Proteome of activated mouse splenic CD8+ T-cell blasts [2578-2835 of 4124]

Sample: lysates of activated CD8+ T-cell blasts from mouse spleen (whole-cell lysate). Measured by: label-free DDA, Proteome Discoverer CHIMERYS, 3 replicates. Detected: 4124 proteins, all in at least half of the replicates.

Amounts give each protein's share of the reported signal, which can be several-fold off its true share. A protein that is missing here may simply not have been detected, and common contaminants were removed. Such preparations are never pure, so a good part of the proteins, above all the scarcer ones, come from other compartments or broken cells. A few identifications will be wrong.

Gene	Protein id	Abundance (ppm)	Detected in	Usual location
Kifbp	Q6ZPU9	15	3/3	cytoplasm and cytoskeleton
Cryl1	Q99KP3	14	3/3	cytoplasm
Rtf2	Q99K95	14	3/3	chromosome
Pced1b	Q8BGX1	14	3/3	
Man2b2	O54782	14	3/3	secreted
Shoc2	O88520	14	3/3	cytoplasm and nucleus
Nmt2	O70311	14	3/3	cytoplasm and membrane
Kif21b	Q9QXL1	14	3/3	cytoplasm and cytoskeleton
Fundc2	Q9D6K8	14	3/3	mitochondrion and nucleus
Bicd2	Q921C5	14	3/3	Golgi and cytoplasm
Tm9sf4	Q8BH24	14	3/3	membrane and Golgi
Cirbp	P60824	14	3/3	nucleus and nucleoplasm
Utp25	Q8BTT6	14	3/3	nucleus and nucleolus
Lpcat3	Q91V01	14	3/3	endoplasmic reticulum
Zc3h18	Q0P678	14	3/3	nucleus
Nfu1	Q9QZ23	14	3/3	mitochondrion and cytoplasm
Rabggta	Q9JHK4	14	3/3	
Mrps30	Q9D0G0	14	3/3	mitochondrion
Dcun1d5	Q9CXV9	14	3/3	nucleus and cytoplasm
Kif20a	P97329	14	3/3	Golgi and cytoplasm
Ngdn	Q9DB96	14	3/3	nucleus and nucleolus
Ttc5	Q99LG4	14	2/3	nucleus and cytoplasm
Spen	Q62504	14	3/3	nucleus
Cobll1	Q3UMF0	14	3/3	
Madd	Q80U28	14	3/3	cell membrane and cytoplasm
Ech1	O35459	14	3/3	mitochondrion and peroxisome
Marcks	P26645	14	3/3	cell membrane and cytoplasm
S100a11	P50543	14	3/3	cytoplasm and nucleus
Cib1	Q9Z0F4	14	3/3	membrane and cell membrane
Gsdmd	Q9D8T2	14	3/3	cytoplasm and cytosol
Cdc16	Q8R349	14	3/3	
Cd2ap	Q9JLQ0	14	3/3	cytoplasm and cytoskeleton
Ufd1	P70362	14	3/3	nucleus and cytoplasm
Plscr3	Q9JIZ9	14	3/3	mitochondrion and nucleus
Edf1	Q9JMG1	14	3/3	cytoplasm and nucleus
Wdr33	Q8K4P0	14	3/3	nucleus
Gabarapl2	P60521	14	3/3	cytoplasmic vesicle and autophagosome
Gclc	P97494	14	3/3	
Clcn5	Q9WVD4	14	3/3	Golgi and endosome membrane
Prf1	P10820	14	3/3	cytolytic granule and secreted
Lzic	Q8K3C3	14	3/3	
Snrpg	P62309	14	3/3	cytoplasm and cytosol
Mocs3	A2BDX3	14	3/3	cytoplasm and cytosol
Vta1	Q9CR26	14	3/3	cytoplasm and endosome membrane
Prkaa1	Q5EG47	14	3/3	cytoplasm and nucleus
Nipsnap2	O55126	14	3/3	mitochondrion and cytoplasm
Gimap3	Q99MI6	14	3/3	endoplasmic reticulum
Fsaf1	Q8CIL4	14	3/3	chromosome and nucleus
Mrps9	Q9D7N3	14	3/3	mitochondrion
Upf2	A2AT37	14	3/3	cytoplasm and perinuclear region
Hypk	Q9CR41	14	3/3	nucleus and cytoplasm
Bcl2	P10417	14	3/3	mitochondrion and nucleus
Tsg101	Q61187	14	3/3	cytoplasm and early endosome membrane
Dock5	B2RY04	14	3/3	cytoplasm and cell membrane
Syne3	Q4FZC9	14	3/3	nucleus and rough endoplasmic reticulum
Golga3	P55937	14	3/3	cytoplasm and Golgi
Psd4	Q8BLR5	14	3/3	cell membrane and cell projection
Mrpl10	Q3TBW2	14	3/3	mitochondrion
Ppil3	Q9D6L8	14	3/3	
Mrpl58	Q8R035	14	3/3	mitochondrion
Kri1	Q8VDQ9	14	3/3	
Dlg1	Q811D0	14	3/3	cell membrane and basolateral cell membrane
Kras	P32883	14	3/3	cell membrane and endomembrane system
Csnk1g1	Q8BTH8	14	3/3	cytoplasm
Mrps18b	Q99N84	14	3/3	mitochondrion
Nek9	Q8K1R7	14	3/3	cytoplasm and nucleus
Gadd45gip1	Q9CR59	14	3/3	mitochondrion and nucleus
Ccdc6	D3YZP9	14	3/3	cytoplasm and cytoskeleton
Coq6	Q8R1S0	13	3/3	mitochondrion and Golgi
Kiaa2013	Q91X21	13	3/3	membrane
Rala	P63321	13	3/3	cell membrane and cleavage furrow
Zmiz2	Q8CIE2	13	3/3	nucleus
Srp9	P49962	13	3/3	cytoplasm
Zzef1	Q5SSH7	13	3/3	
Hmg20a	Q9DC33	13	3/3	nucleus
Chmp6	P0C0A3	13	3/3	endomembrane system and endosome membrane
Fam76b	Q80XP8	13	3/3	nucleus
Ndufs5	Q99LY9	13	3/3	mitochondrion
Nmd3	Q99L48	13	3/3	cytoplasm and nucleus
Mrpl12	Q9DB15	13	3/3	mitochondrion
Wapl	Q65Z40	13	3/3	nucleus and chromosome
Notch2	O35516	13	3/3	cell membrane and nucleus
Il2rb	P16297	13	3/3	cell membrane and cell surface
Rgn	Q64374	13	3/3	cytoplasm
Wdr6	Q99ME2	13	3/3	cytoplasm
Zftraf1	P0DW87	13	3/3	cytoplasm and perinuclear region
Setd2	E9Q5F9	13	3/3	nucleus and chromosome
Thyn1	Q91YJ3	13	3/3	nucleus
Arsb	P50429	13	3/3	lysosome and cell surface
Tnf	P06804	13	3/3	cell membrane and membrane
Samsn1	P57725	13	3/3	nucleus and cytoplasm
Atp13a1	Q9EPE9	13	3/3	endoplasmic reticulum
Osbpl5	Q9ER64	13	3/3	endoplasmic reticulum
Mecr	Q9DCS3	13	3/3	mitochondrion
Tubgcp2	Q921G8	13	3/3	cytoplasm and cytoskeleton
Nipsnap3b	Q9CQE1	13	3/3	cytoplasm and cytosol
Ddx51	Q6P9R1	13	3/3	nucleus and nucleolus
Cenpv	Q9CXS4	13	3/3	chromosome and centromere
Gorasp2	Q99JX3	13	3/3	Golgi and endoplasmic reticulum
Nxn	P97346	13	3/3	cytoplasm and cytosol
Gnpnat1	Q9JK38	13	3/3	Golgi and endosome membrane
Zc3h11a	Q6NZF1	13	3/3	nucleus
Chmp3	Q9CQ10	13	3/3	cytoplasm and cytosol
Ptpn11	P35235	13	3/3	cytoplasm
Cyp20a1	Q8BKE6	13	3/3	membrane
Vcpip1	Q8CDG3	13	3/3	nucleus and cytoplasm
Gbe1	Q9D6Y9	13	3/3	
Prp4k	Q61136	13	3/3	nucleus and chromosome
Snx17	Q8BVL3	13	3/3	cytoplasm and early endosome
Fam107b	Q3TGF2	13	3/3	
Rbm26	Q6NZN0	13	3/3	
Vps11	Q91W86	13	3/3	late endosome membrane and lysosome
Tra2a	Q6PFR5	13	3/3	nucleus
Hsdl2	Q2TPA8	13	3/3	peroxisome and mitochondrion
Keap1	Q9Z2X8	13	3/3	cytoplasm and nucleus
Mios	Q8VE19	13	3/3	lysosome
Stx4	P70452	13	3/3	cell membrane and cell projection
Fkbp15	Q6P9Q6	13	3/3	cytoplasm and cell projection
Spc25	Q3UA16	13	3/3	nucleus and chromosome
Otud4	B2RRE7	13	3/3	cytoplasm and nucleus
Ddi2	A2ADY9	13	3/3	cytoplasm and cytosol
Ikzf3	O08900	13	3/3	nucleus and cytoplasm
Urb1	Q571H0	13	3/3	nucleus and nucleolus
Grk6	O70293	13	3/3	membrane
Lamtor3	O88653	13	3/3	late endosome membrane
Kdm3a	Q6PCM1	13	3/3	cytoplasm and nucleus
Ndufb11	O09111	13	3/3	mitochondrion
Traf2	P39429	13	3/3	cytoplasm
Sh3glb1	Q9JK48	12	3/3	cytoplasm and Golgi
Leo1	Q5XJE5	12	3/3	nucleus
Taok3	Q8BYC6	12	3/3	cytoplasm and cell membrane
Txndc12	Q9CQU0	12	3/3	endoplasmic reticulum
Ppig	A2AR02	12	3/3	nucleus
Bub1b	Q9Z1S0	12	3/3	cytoplasm and nucleus
Vps33a	Q9D2N9	12	2/3	cytoplasmic vesicle and late endosome membrane
Acot13	Q9CQR4	12	3/3	cytoplasm and cytosol
Sh2d3c	Q9QZS8	12	3/3	cytoplasm and cell membrane
Tmem214	Q8BM55	12	3/3	endoplasmic reticulum
Snx27	Q3UHD6	12	3/3	early endosome membrane and cytoplasm
Cdc27	A2A6Q5	12	3/3	nucleus and cytoplasm
Gbp5	Q8CFB4	12	3/3	cytoplasmic vesicle membrane and Golgi
Scly	Q9JLI6	12	3/3	cytoplasm and cytosol
Paxbp1	P58501	12	3/3	nucleus
Rab19	P35294	12	3/3	cell membrane
Dhx8	A2A4P0	12	3/3	nucleus
Mrps23	Q8VE22	12	3/3	mitochondrion
Tbx21	Q9JKD8	12	3/3	nucleus
Lrrc8a	Q80WG5	12	3/3	cell membrane and lysosome
Nudt2	P56380	12	3/3	
Med14	A2ABV5	12	3/3	nucleus
Ccnb1	P24860	12	3/3	cytoplasm and nucleus
Nelfb	Q8C4Y3	12	3/3	nucleus
Coasy	Q9DBL7	12	3/3	cytoplasm and mitochondrion
Rbsn	Q80Y56	12	3/3	cell membrane and early endosome membrane
Akap9	Q70FJ1	12	3/3	Golgi and cytoplasm
Lamtor1	Q9CQ22	12	3/3	lysosome and late endosome membrane
Zbtb8os	Q505B7	12	3/3	
Glb1	P23780	12	3/3	lysosome
Pxn	Q8VI36	12	3/3	cytoplasm and cytoskeleton
Cd6	Q61003	12	3/3	cell membrane
Tmem14c	Q9CQN6	12	3/3	mitochondrion
Foxk1	P42128	12	3/3	nucleus and cytoplasm
Ythdc1	E9Q5K9	12	3/3	nucleus
Cmtm7	Q9ESD6	12	3/3	membrane
Isg20	Q9JL16	12	3/3	nucleus and nucleolus
Srsf9	Q9D0B0	12	3/3	nucleus
Cd160	O88875	12	3/3	cell membrane and secreted
Ccdc124	Q9D8X2	12	3/3	cytoplasm and cytoskeleton
Igsf8	Q8R366	12	2/3	cell membrane
Stap1	Q9JM90	12	3/3	nucleus and cytoplasm
Nhlrc2	Q8BZW8	12	3/3	cytoplasm and cytosol
Adprs	Q8CG72	12	3/3	nucleus and cytoplasm
Espl1	P60330	12	3/3	cytoplasm and nucleus
Slc26a2	Q62273	12	3/3	cell membrane and apical cell membrane
Gtf3c5	Q8R2T8	12	3/3	nucleus
Erh	P84089	12	3/3	nucleus
Abcg2	Q7TMS5	12	3/3	cell membrane and apical cell membrane
Rida	P52760	12	2/3	cytoplasm and nucleus
Gemin2	Q9CQQ4	12	3/3	nucleus and gem
Pdap1	Q3UHX2	12	3/3	
Cers2	Q924Z4	12	3/3	endoplasmic reticulum
Dhrs1	Q99L04	12	3/3	endoplasmic reticulum
Ncoa5	Q91W39	12	3/3	nucleus
Gosr2	O35166	12	3/3	Golgi and endoplasmic reticulum
Ndufs7	Q9DC70	12	3/3	mitochondrion
Secisbp2	Q3U1C4	12	3/3	cytoplasm and nucleus
Cdk17	Q8K0D0	12	3/3	
Samd9l	Q69Z37	12	3/3	early endosome and mitochondrion
Ntmt1	Q8R2U4	12	3/3	nucleus
Cdk5rap3	Q99LM2	12	3/3	endoplasmic reticulum and cytoplasm
Adar	Q99MU3	12	3/3	cytoplasm and nucleus
Lrrfip1	Q3UZ39	12	3/3	nucleus and cytoplasm
Ptp4a2	O70274	11	3/3	cell membrane and early endosome
Tnfsf14	Q9QYH9	11	3/3	cell membrane and secreted
Lancl1	O89112	11	3/3	cytoplasm and cell membrane
Wdr37	Q8CBE3	11	3/3	cytoplasm and nucleus
Polr1e	Q8K202	11	3/3	nucleus and nucleolus
Golph3	Q9CRA5	11	3/3	Golgi and mitochondrion
Cldnd1	Q9CQX5	11	3/3	cell junction and tight junction
Arhgef7	Q9ES28	11	3/3	cell junction and focal adhesion
Ctsw	P56203	11	3/3	endoplasmic reticulum
Os9	Q8K2C7	11	3/3	endoplasmic reticulum
Polr2d	Q9D7M8	11	3/3	nucleus
Chaf1a	Q9QWF0	11	3/3	nucleus
Ints9	Q8K114	11	3/3	nucleus and cytoplasm
Slc25a20	Q9Z2Z6	11	3/3	mitochondrion
Plekho2	Q8K124	11	3/3	
Ints5	Q8CHT3	11	3/3	nucleus and cytoplasm
Hexim1	Q8R409	11	3/3	nucleus and cytoplasm
Mrps6	P58064	11	3/3	mitochondrion
Commd4	Q9CQ02	11	3/3	cytoplasm and nucleus
Vps51	Q3UVL4	11	3/3	Golgi and recycling endosome
Pdxdc1	Q99K01	11	3/3	
Gtf3c1	Q8K284	11	3/3	nucleus
Mrps24	Q9CQV5	11	3/3	mitochondrion
Phlda3	Q9WV95	11	3/3	cytoplasm and membrane
Plcg2	Q8CIH5	11	3/3	membrane raft
Cuta	Q9CQ89	11	3/3	
Ehd3	Q9QXY6	11	3/3	recycling endosome membrane and cell membrane
Rpusd2	Q149F1	11	3/3	
Txn2	P97493	11	3/3	mitochondrion
Hip1r	Q9JKY5	11	3/3	cytoplasm and perinuclear region
Galk2	Q68FH4	11	3/3	
Eif2d	Q61211	11	3/3	cytoplasm
Nanp	Q9CPT3	11	3/3	
Prkch	P23298	11	3/3	cytoplasm
Selenof	Q9ERR7	11	3/3	endoplasmic reticulum
Myo5a	Q99104	11	3/3	
Nosip	Q9D6T0	11	3/3	cytoplasm and nucleus
Gga1	Q8R0H9	11	3/3	Golgi and endosome membrane
Znf622	Q91VY9	11	3/3	cytoplasm and nucleus
Slc6a6	O35316	11	3/3	cell membrane
Med17	Q8VCD5	11	3/3	nucleus
Asah1	Q9WV54	11	3/3	lysosome and secreted
Pfkm	P47857	11	3/3	cytoplasm and cell projection
Q6PIU9	Q6PIU9	11	3/3	
Lrrc57	Q9D1G5	11	3/3	membrane
Pex14	Q9R0A0	11	3/3	peroxisome
Skap1	Q3UUV5	11	3/3	cytoplasm and nucleus
Trappc10	Q3TLI0	11	3/3	Golgi
Mpp7	Q8BVD5	11	3/3	membrane and lateral cell membrane
Serpine2	Q07235	11	3/3	secreted and extracellular space
Chmp2a	Q9DB34	11	3/3	late endosome membrane and cytoplasm
Drap1	Q9D6N5	11	3/3	nucleus
Paip1	Q8VE62	11	3/3	cytoplasm
Hspa1b	P17879	11	3/3	cytoplasm and cytoskeleton
Nsd3	Q6P2L6	11	3/3	nucleus and chromosome
Q8C708	Q8C708	11	3/3	membrane
Ap1s1	P61967	11	3/3	Golgi and cytoplasmic vesicle membrane
Fig4	Q91WF7	11	3/3	endosome membrane
Mrpl14	Q9D1I6	11	3/3	mitochondrion
Eeig1	Q78T81	11	3/3	nucleus and cytoplasm
Cops8	Q8VBV7	11	3/3	cytoplasm and nucleus
Fosl1	P48755	11	3/3	nucleus
Aup1	P70295	11	3/3	endoplasmic reticulum and lipid droplet
Rab3gap1	Q80UJ7	11	3/3	cytoplasm and endoplasmic reticulum
Bag5	Q8CI32	11	3/3	
Cds2	Q99L43	11	3/3	endoplasmic reticulum